# CYP705A5 (Cytochrome P450 705A5), Arabidopsis thaliana [Q9FI39]

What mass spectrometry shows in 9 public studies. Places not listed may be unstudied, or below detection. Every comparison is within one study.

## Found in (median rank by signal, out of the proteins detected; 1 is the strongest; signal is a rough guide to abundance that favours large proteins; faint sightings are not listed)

- root	#1100 of 5700 (6 studies, 550 to 1400)

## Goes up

- chromatin-enriched fraction of 5-day-old etiolated Arabidopsis thaliana Col-0 seedling shoots; jasmonic acid vs control medium: quantified only in WT JA (n=2)
- chromatin-enriched fraction of 5-day-old etiolated Arabidopsis thaliana Col-0 seedling shoots; low phosphate with jasmonic acid vs control medium: quantified only in WT low Pi+JA (n=3)
- chromatin-enriched fraction of 5-day-old etiolated Arabidopsis thaliana al6 mutant seedling shoots; jasmonic acid vs control medium: quantified only in al6 JA (n=3)
- Arabidopsis thaliana Col-0 plants; nitrogen starvation vs control with nitrogen: 1.7× (n=4)
- Arabidopsis thaliana plants; nitrogen starvation vs control with nitrogen, in atg5 knockout: 3.2× (n=4)
- Arabidopsis thaliana plants; nitrogen starvation vs control with nitrogen, in atg8 nine-gene mutant: 2.1× (n=4)

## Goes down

- roots of 11-day-old Arabidopsis thaliana seedlings; 10 mM KNO3 vs 1 mM KNO3, in nlp7 mutant: 2× (n=4)
- Arabidopsis thaliana Col-0 plants; carbon starvation vs control with carbon: 2× (n=4)

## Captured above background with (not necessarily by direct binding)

- anti-FLAG pull-downs from roots of Arabidopsis thaliana fei1fei2 seedlings; FLAG-tagged wild-type HSP70-1 pull-down vs untagged control: 3.6× (n=6)